**Mitochondrial proximity-labeled proteins in dissociated mouse kidney cells: photocatalytic labeling versus no-catalyst control**

Kidneys from healthy female C57BL/6 mice were dissociated into cell suspensions with red blood cells removed. The living cells were labeled with CAT-S, which uses a mitochondria-targeted iridium photocatalyst and blue light to activate a thio-quinone methide probe that tags nearby proteins for streptavidin capture. Cells given probe and light without the catalyst serve as the background control.

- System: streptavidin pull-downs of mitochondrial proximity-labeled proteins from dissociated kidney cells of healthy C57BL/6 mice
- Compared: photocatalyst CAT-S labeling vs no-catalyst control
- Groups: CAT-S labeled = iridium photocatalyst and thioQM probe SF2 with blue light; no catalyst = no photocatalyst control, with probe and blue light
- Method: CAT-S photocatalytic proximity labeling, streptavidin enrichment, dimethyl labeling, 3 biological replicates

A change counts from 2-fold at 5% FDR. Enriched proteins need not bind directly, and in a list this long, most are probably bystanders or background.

Of 568 proteins tested, 194 were enriched.

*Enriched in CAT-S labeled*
Gene	Description	Fold change	Consistent replicates
Sfxn5	Sideroflexin-5	6.5x	3/3
Slc25a5	ADP/ATP translocase 2	6.1x	3/3
Ebp	3-beta-hydroxysteroid-Delta(8),Delta(7)-isomerase	6x	3/3
Eci1	Enoyl-CoA delta isomerase 1, mitochondrial	5.9x	3/3
Got2	Aspartate aminotransferase, mitochondrial	5.8x	3/3
Idh3a	Isocitrate dehydrogenase [NAD] subunit alpha, mitochondrial	5.5x	3/3
Parl	Presenilin-associated rhomboid-like protein, mitochondrial	5.3x	2/2
Tmem41b	Transmembrane protein 41B	5.1x	2/2
Ndufb1	NADH dehydrogenase [ubiquinone] 1 beta subcomplex subunit 1	4.9x	3/3
Mpc1	Mitochondrial pyruvate carrier 1	4.9x	2/2
Slc25a3	Solute carrier family 25 member 3	4.9x	3/3
Timm29	Mitochondrial import inner membrane translocase subunit Tim29	4.9x	2/2
Glrx5	Glutaredoxin-related protein 5, mitochondrial	4.8x	3/3
Suclg2	Succinate--CoA ligase [GDP-forming] subunit beta, mitochondrial	4.7x	3/3
Mdh2	Malate dehydrogenase, mitochondrial	4.7x	3/3
Slc25a10	Mitochondrial dicarboxylate carrier	4.6x	3/3
Ergic1	Endoplasmic reticulum-Golgi intermediate compartment protein 1	4.6x	2/2
Ndufa7	NADH dehydrogenase [ubiquinone] 1 alpha subcomplex subunit 7	4.5x	2/2
Slc25a15	Mitochondrial ornithine transporter 1	4.5x	3/3
Cox20	Cytochrome c oxidase assembly protein COX20, mitochondrial	4.5x	3/3
Slc25a4	ADP/ATP translocase 1	4.5x	3/3
Mrpl28	Large ribosomal subunit protein bL28m	4.5x	2/2
Sod2	Superoxide dismutase [Mn], mitochondrial	4.3x	3/3
Sfxn1	Sideroflexin-1	4.2x	3/3
Ak3	GTP:AMP phosphotransferase AK3, mitochondrial	4.2x	3/3
Sfxn3	Sideroflexin-3	4.1x	3/3
Ndufs1	NADH-ubiquinone oxidoreductase 75 kDa subunit, mitochondrial	4x	3/3
Nipsnap2	Protein NipSnap homolog 2	4x	3/3
Mpv17l	Mpv17-like protein	4x	2/2
Bdh1	D-beta-hydroxybutyrate dehydrogenase, mitochondrial	4x	3/3
Acot2/Acot1	Acyl-coenzyme A thioesterase 2, mitochondrial	4x	3/3
Vdac1	Non-selective voltage-gated ion channel VDAC1	4x	3/3
Ndufb9	NADH dehydrogenase [ubiquinone] 1 beta subcomplex subunit 9	3.9x	3/3
Idh3g	Isocitrate dehydrogenase [NAD] subunit gamma 1, mitochondrial	3.8x	3/3
Ndufb5	NADH dehydrogenase [ubiquinone] 1 beta subcomplex subunit 5, mitochondrial	3.8x	3/3
Fam162a	Protein FAM162A	3.8x	3/3
Ugt2a3/Ugt2a1/Ugt2a2	UDP-glucuronosyltransferase 2A3	3.7x	2/2
Cox15	Heme A synthase COX15	3.7x	3/3
Ndufs3	NADH dehydrogenase [ubiquinone] iron-sulfur protein 3, mitochondrial	3.7x	3/3
Bcat2	Branched-chain-amino-acid aminotransferase, mitochondrial	3.5x	3/3
Dpm3	Dolichol-phosphate mannosyltransferase subunit 3	3.5x	2/2
Fis1	Mitochondrial fission 1 protein	3.4x	2/2
Letm1	Mitochondrial proton/calcium exchanger protein	3.4x	3/3
Atp5mf	ATP synthase F(0) complex subunit f, mitochondrial	3.4x	3/3
Slc25a35	Solute carrier family 25 member 35	3.4x	3/3
Ptcd3	Small ribosomal subunit protein mS39	3.4x	2/2
Slc25a11	Mitochondrial 2-oxoglutarate/malate carrier protein	3.4x	3/3
Sdhd	Succinate dehydrogenase [ubiquinone] cytochrome b small subunit, mitochondrial	3.3x	3/3
Apoo	MICOS complex subunit Mic26	3.3x	3/3
Mtx2	Metaxin-2	3.3x	2/2
Oxa1l	Mitochondrial inner membrane protein OXA1L	3.3x	2/2
Nat8f1	N-acetyltransferase 8F1	3.2x	2/2
Ndufb8	NADH dehydrogenase [ubiquinone] 1 beta subcomplex subunit 8, mitochondrial	3.2x	3/3
Bpnt1	3'(2'),5'-bisphosphate nucleotidase 1	3.2x	3/3
Acads	Short-chain specific acyl-CoA dehydrogenase, mitochondrial	3.2x	3/3
Ociad1	OCIA domain-containing protein 1	3.2x	3/3
Mrps30	Large ribosomal subunit protein mL65	3.1x	2/2
Erlin2	Erlin-2	3.1x	3/3
Mecr	Enoyl-[acyl-carrier-protein] reductase, mitochondrial	3.1x	3/3
Nme3	Nucleoside diphosphate kinase 3	3.1x	2/2
Fech	Ferrochelatase, mitochondrial	3.1x	3/3
Mrps27	Small ribosomal subunit protein mS27	3x	2/2
G6pc1	Glucose-6-phosphatase catalytic subunit 1	3x	2/2
Sdhc	Succinate dehydrogenase cytochrome b560 subunit, mitochondrial	3x	3/3
Abcb8	Mitochondrial potassium channel ATP-binding subunit	3x	3/3
H2az2/H2az1/H2ac11/…	Histone H2A.V	3x	2/2
Tmx2	Thioredoxin-related transmembrane protein 2	3x	2/2
Sqor	Sulfide:quinone oxidoreductase, mitochondrial	2.9x	3/3
Etfdh	Electron transfer flavoprotein-ubiquinone oxidoreductase, mitochondrial	2.9x	3/3
Lman2	Vesicular integral-membrane protein VIP36	2.9x	3/3
Hadhb	Trifunctional enzyme subunit beta, mitochondrial	2.9x	3/3
Atp5pb	ATP synthase peripheral stalk subunit b, mitochondrial	2.9x	3/3
Slc25a12	Electrogenic aspartate/glutamate antiporter SLC25A12, mitochondrial	2.9x	3/3
Mpc2	Mitochondrial pyruvate carrier 2	2.9x	3/3
Mpv17	Mitochondrial inner membrane protein Mpv17	2.9x	3/3
Sucla2	Succinate--CoA ligase [ADP-forming] subunit beta, mitochondrial	2.9x	3/3
Mgst3	Glutathione S-transferase 3, mitochondrial	2.9x	3/3
Trap1	Heat shock protein 75 kDa, mitochondrial	2.9x	3/3
Apool	MICOS complex subunit Mic27	2.9x	3/3
Letmd1	LETM1 domain-containing protein 1	2.9x	3/3
Cs	Citrate synthase, mitochondrial	2.9x	3/3
Tmem186	Transmembrane protein 186	2.9x	2/2
Slc25a22	Mitochondrial glutamate carrier 1	2.8x	3/3
Atp1b1	Sodium/potassium-transporting ATPase subunit beta-1	2.8x	2/2
Sdha	Succinate dehydrogenase [ubiquinone] flavoprotein subunit, mitochondrial	2.8x	3/3
Atad3a	ATPase family AAA domain-containing protein 3A	2.8x	3/3
Atp5mk	ATP synthase F(0) complex subunit k, mitochondrial	2.8x	3/3
Vdac2	Non-selective voltage-gated ion channel VDAC2	2.8x	3/3
Uqcrc2	Cytochrome b-c1 complex subunit 2, mitochondrial	2.8x	3/3
Uqcrb	Cytochrome b-c1 complex subunit 7	2.8x	3/3
Sfxn2	Sideroflexin-2	2.7x	3/3
Nipsnap1	Protein NipSnap homolog 1	2.7x	3/3
Atp5f1b	ATP synthase F(1) complex catalytic subunit beta, mitochondrial	2.7x	3/3
Timm23	Mitochondrial import inner membrane translocase subunit Tim23	2.7x	2/2
Acot13	Acyl-coenzyme A thioesterase 13	2.7x	3/3
Clptm1	Putative lipid scramblase CLPTM1	2.7x	3/3
Prdx3	Thioredoxin-dependent peroxide reductase, mitochondrial	2.7x	3/3
Slc25a13	Electrogenic aspartate/glutamate antiporter SLC25A13, mitochondrial	2.7x	3/3
Ogfod3	2-oxoglutarate and iron-dependent oxygenase domain-containing protein 3	2.7x	2/2
Slc25a1	Tricarboxylate transport protein, mitochondrial	2.6x	3/3
Pdhx	Pyruvate dehydrogenase protein X component, mitochondrial	2.6x	3/3
Slc25a20	Mitochondrial carnitine/acylcarnitine carrier protein	2.6x	3/3
Hoga1	4-hydroxy-2-oxoglutarate aldolase, mitochondrial	2.6x	2/2
Acot9/Acot10	Acyl-coenzyme A thioesterase 9, mitochondrial	2.6x	3/3
Dad1	Dolichyl-diphosphooligosaccharide--protein glycosyltransferase subunit DAD1	2.6x	3/3
Lrp2	Low-density lipoprotein receptor-related protein 2	2.6x	2/2
Tomm20	Mitochondrial import receptor subunit TOM20 homolog	2.6x	2/2
Afg3l2	Mitochondrial inner membrane m-AAA protease component AFG3L2	2.5x	2/2
Atp6v1c1	V-type proton ATPase subunit C 1	2.5x	2/2
Mtch1	Mitochondrial carrier homolog 1	2.5x	3/3
Etfa	Electron transfer flavoprotein subunit alpha, mitochondrial	2.5x	3/3
Cox4i1	Cytochrome c oxidase subunit 4 isoform 1, mitochondrial	2.5x	3/3
Qdpr	Dihydropteridine reductase	2.5x	3/3
Cyb5a	Cytochrome b5	2.5x	2/2
Maoa	Amine oxidase [flavin-containing] A	2.5x	3/3
Mmut	Methylmalonyl-CoA mutase, mitochondrial	2.5x	3/3
Nt5c2	Cytosolic purine 5'-nucleotidase	2.5x	2/2
Cdipt	CDP-diacylglycerol--inositol 3-phosphatidyltransferase	2.5x	2/2
Magt1	Dolichyl-diphosphooligosaccharide--protein glycosyltransferase subunit MAGT1	2.5x	3/3
Aldh2	Aldehyde dehydrogenase, mitochondrial	2.4x	3/3
Dglucy	D-glutamate cyclase, mitochondrial	2.4x	2/2
Vmp1	Vacuole membrane protein 1	2.4x	2/2
Poldip2	Polymerase delta-interacting protein 2	2.4x	3/3
Uqcrc1	Cytochrome b-c1 complex subunit 1, mitochondrial	2.4x	3/3
Ncln	BOS complex subunit NCLN	2.4x	3/3
Echs1	Enoyl-CoA hydratase, mitochondrial	2.4x	3/3
Sdhb	Succinate dehydrogenase [ubiquinone] iron-sulfur subunit, mitochondrial	2.4x	3/3
Nadk2	NAD kinase 2, mitochondrial	2.3x	3/3
Hsd17b12	Very-long-chain 3-oxoacyl-CoA reductase	2.3x	3/3
Tm9sf4	Transmembrane 9 superfamily member 4	2.3x	2/2
Chdh	Choline dehydrogenase, mitochondrial	2.3x	3/3
Sec62	Translocation protein SEC62	2.3x	3/3
Emc4	ER membrane protein complex subunit 4	2.3x	3/3
Ndufa9	NADH dehydrogenase [ubiquinone] 1 alpha subcomplex subunit 9, mitochondrial	2.3x	3/3
Atp5pd	ATP synthase peripheral stalk subunit d, mitochondrial	2.3x	3/3
Ndufs7	NADH dehydrogenase [ubiquinone] iron-sulfur protein 7, mitochondrial	2.3x	2/2
Nudt19	Acyl-coenzyme A diphosphatase NUDT19	2.3x	2/2
L2hgdh	L-2-hydroxyglutarate dehydrogenase, mitochondrial	2.3x	3/3
Cpt2	Carnitine O-palmitoyltransferase 2, mitochondrial	2.3x	3/3
Sptbn1	Spectrin beta chain, non-erythrocytic 1	2.3x	3/3
Vdac3	Non-selective voltage-gated ion channel VDAC3	2.3x	3/3
Pgrmc1	Membrane-associated progesterone receptor component 1	2.3x	3/3
Uba52/Rps27a/Ubb/…	Ubiquitin-ribosomal protein eL40 fusion protein	2.2x	2/2
Ndufs2	NADH dehydrogenase [ubiquinone] iron-sulfur protein 2, mitochondrial	2.2x	3/3
Paqr9	Membrane progesterone receptor epsilon	2.2x	2/2
Atl3	Atlastin-3	2.2x	2/2
Coq8a	Atypical kinase COQ8A, mitochondrial	2.2x	2/2
Kyat3	Kynurenine--oxoglutarate transaminase 3	2.2x	3/3
Ywhae	14-3-3 protein epsilon	2.2x	2/2
Eci2	Enoyl-CoA delta isomerase 2	2.2x	3/3
Zmpste24	CAAX prenyl protease 1 homolog	2.2x	3/3
Fahd1	Oxaloacetate tautomerase FAHD1, mitochondrial	2.2x	2/2
Clpp	ATP-dependent Clp protease proteolytic subunit, mitochondrial	2.2x	3/3
Lrpprc	Leucine-rich PPR motif-containing protein, mitochondrial	2.2x	3/3
Ecsit	Evolutionarily conserved signaling intermediate in Toll pathway, mitochondrial	2.2x	2/2
Tm9sf3	Transmembrane 9 superfamily member 3	2.2x	3/3
Iah1	Isoamyl acetate-hydrolyzing esterase 1 homolog	2.2x	2/2
Myo6	Unconventional myosin-VI	2.2x	2/2
Timm44	Mitochondrial import inner membrane translocase subunit TIM44	2.2x	3/3
Slc25a21	Mitochondrial 2-oxodicarboxylate carrier	2.2x	2/2
Ogdh	2-oxoglutarate dehydrogenase complex component E1	2.1x	3/3
Gls	Glutaminase kidney isoform, mitochondrial	2.1x	3/3
Slc12a1	Solute carrier family 12 member 1	2.1x	2/2
Hadha	Trifunctional enzyme subunit alpha, mitochondrial	2.1x	3/3
Tmem33	Transmembrane protein 33	2.1x	3/3
Atp5f1c	ATP synthase F(1) complex subunit gamma, mitochondrial	2.1x	3/3
Tufm	Elongation factor Tu, mitochondrial	2.1x	3/3
Acss1	Acetyl-coenzyme A synthetase 2-like, mitochondrial	2.1x	3/3
Vapa	Vesicle-associated membrane protein-associated protein A	2.1x	3/3
Cpt1b	Carnitine O-palmitoyltransferase 1, muscle isoform	2.1x	2/2
Lrrc59	Leucine-rich repeat-containing protein 59	2.1x	3/3
Ggt1	Glutathione hydrolase 1 proenzyme	2.1x	2/2
Cd151	CD151 antigen	2.1x	3/3
Atp5po	ATP synthase peripheral stalk subunit OSCP, mitochondrial	2.1x	3/3
Mlec	Malectin	2.1x	3/3
Ppa2	Inorganic pyrophosphatase 2, mitochondrial	2.1x	3/3
Ckmt1	Creatine kinase U-type, mitochondrial	2.1x	2/2
Calb1/Calb2	Calbindin	2.1x	2/2
Itpr1	Inositol 1,4,5-trisphosphate-gated calcium channel ITPR1	2.1x	2/2
Slc43a2	Large neutral amino acids transporter small subunit 4	2.1x	3/3
Slc4a4	Electrogenic sodium bicarbonate cotransporter 1	2.1x	2/2
Pccb	Propionyl-CoA carboxylase beta chain, mitochondrial	2.1x	3/3
Ctnna1	Catenin alpha-1	2.1x	2/2
Tmem214	Transmembrane protein 214	2.1x	3/3
Abcd3	ATP-binding cassette sub-family D member 3	2.1x	3/3
Hao2	2-Hydroxyacid oxidase 2	2.1x	2/2
Mtnd5	NADH-ubiquinone oxidoreductase chain 5	2.1x	3/3
Phb2	Prohibitin-2	2x	2/2
Agk	Acylglycerol kinase, mitochondrial	2x	3/3
Ermp1	Endoplasmic reticulum metallopeptidase 1	2x	2/2
Tmx4	Thioredoxin-related transmembrane protein 4	2x	3/3
Pecr	Peroxisomal trans-2-enoyl-CoA reductase	2x	2/2
Mtch2	Mitochondrial carrier homolog 2	2x	3/3
Slc23a1	Solute carrier family 23 member 1	2x	2/2

Inner-membrane carriers (sideroflexins, ADP/ATP translocases, the pyruvate, dicarboxylate and ornithine carriers), complex I subunits and matrix enzymes such as Got2, Mdh2 and Idh3a lead the enrichment. A few ER proteins, such as Ebp, Tmem41b and Ergic1, are also enriched. The cells come from a mixed tissue suspension, so the list combines several kidney cell types.